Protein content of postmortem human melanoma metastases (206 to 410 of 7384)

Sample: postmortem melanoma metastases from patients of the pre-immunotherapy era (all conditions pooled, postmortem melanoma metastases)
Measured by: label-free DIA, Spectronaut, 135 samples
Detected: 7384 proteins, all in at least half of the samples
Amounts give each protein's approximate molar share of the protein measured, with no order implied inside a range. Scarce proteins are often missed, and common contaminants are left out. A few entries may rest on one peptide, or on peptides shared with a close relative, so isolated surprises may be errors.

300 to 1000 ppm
gene name	protein id
A2M	P01023
ACTR3	P61158
ADH1B	P00325
AHCY	P23526
AHNAK	Q09666
ALDH1A1	P00352
ALDH2	P05091
ALDH9A1	P49189
ALMS1	Q8TCU4
ANP32A	P39687
ANXA6	P08133
APMAP	Q9HDC9
APOA1	P02647
ARF1	P84077
ARF4	P18085
ARHGDIA	P52565
ARHGDIB	P52566
ARPC3	O15145
ARPC4	P59998
ARPC5	O15511
ATP10B	O94823
ATP1A1	P05023
ATP5F1D	P30049
ATP5MG	O75964
ATP5PD	O75947
B2M	P61769
BCAP31	P51572
BGN	P21810
C1QBP	Q07021
C3	P01024
CAPZA2	P47755
CAPZB	P47756
CAT	P04040
CBR1	P16152
CCT2	P78371
CCT6A	P40227
CCT8	P50990
CD59	P13987
CDC42	P60953
CFH	P08603
CLTC	Q00610
CNDP2	Q96KP4
COL4A1	P02462
COL4A2	P08572
COL4A3	Q01955
COTL1	Q14019
COX4I1	P13073
CP	P00450
CRYAB	P02511
CS	O75390
CSRP1	P21291
CTSZ	Q9UBR2
CYB5R3	P00387
DARS1	P14868
DBI	P07108
DCN	P07585
DDX11L8	A8MPP1
DDX39A	O00148
DDX5	P17844
DECR1	Q16698
DHX9	Q08211
DPYSL2	Q16555
DYNLL1	P63167
EEF1B2	P24534
EIF4A1	P60842
EIF4H	Q15056
EPS8L1	Q8TE68
ERP29	P30040
ESD	P10768
ETFB	P38117
EXT2	Q93063
F13A1	P00488
FABP5	Q01469
FBN1	P35555
FKBP1A	P62942
FLNB	O75369
FUS	P35637
GBP1	P32455
GC	P02774
GLO1	Q04760
GLUD1	P00367
GNAI2	P04899
H2AC21	Q8IUE6
H2AZ1/H2AZ2	P0C0S5
H3-3A	P84243
H3C15	Q71DI3
HADHB	P55084
HMGA1	P17096
HMGB1	P09429
HMGN2	P05204
HNRNPA3	P51991
HNRNPC	P07910
HNRNPM	P52272
HNRNPR	O43390
IDH1	O75874
IDH2	P48735
IGHV1-2	P23083
IGKC	P01834
IGLC7	A0M8Q6
IMPDH1	P20839
KNL1	Q8NG31
LAMP1	P11279
LMNB1	P20700
LUM	P51884
MEGF10	Q96KG7
MICALL2	Q8IY33
MTPN	P58546
MYH11	P35749
NME1	P15531
NNMT	P40261
NPC2	P61916
NUCKS1	Q9H1E3
PA2G4	Q9UQ80
PABPC1	P11940
PCBP2	Q15366
PGAM1	P18669
PGD	P52209
PHB1	P35232
PHB2	Q99623
PLS3	P13797
POSTN	Q15063
PPIB	P23284
PRDX5	P30044
PRKCSH	P14314
PSAP	P07602
PSMA3	P25788
PSMA4	P25789
PSMA5	P28066
PSMA6	P60900
PSMA7	O14818
PTBP1	P26599
PTMA	P06454
RAB11B	Q15907
RAB7A	P51149
RAC1	P63000
RALGPS2	Q86X27
RBBP4	Q09028
RCN1	Q15293
RERE	Q9P2R6
RNH1	P13489
RPL10	P27635
RPL10A	P62906
RPL11	P62913
RPL12	P30050
RPL15	P61313
RPL17	P18621
RPL18	Q07020
RPL19	P84098
RPL21	P46778
RPL23	P62829
RPL26	P61254
RPL27A	P46776
RPL28	P46779
RPL29	P47914
RPL3	P39023
RPL30	P62888
RPL32	P62910
RPL4	P36578
RPL6	Q02878
RPL7A	P62424
RPLP1	P05386
RPN1	P04843
RPS11	P62280
RPS13	P62277
RPS19	P39019
RPS20	P60866
RPS21	P63220
RPS23	P62266
RPS26	P62854
RPS27	P42677
RPS27L	Q71UM5
RPS3	P23396
RPS3A	P61247
RPS5	P46782
RPS7	P62081
RTN4	Q9NQC3
S100A10	P60903
S100A13	Q99584
S100A4	P26447
SAP18	O00422
SBF1	O95248
SEC61A1	P61619
SET	Q01105
SFPQ	P23246
SH3BGRL3	Q9H299
SLC25A3	Q00325
SND1	Q7KZF4
SRI	P30626
SRSF1	Q07955
STIP1	P31948
STMN1	P16949
STOM	P27105
SYMPK	Q92797
TPP1	O14773
TUFM	P49411
UBA1	P22314
UBE2N	P61088
USP29	Q9HBJ7
VAT1	Q99536
VCP	P55072
VDAC2	P45880
VDAC3	Q9Y277
VTN	P04004
WARS1	P23381
YWHAQ	P27348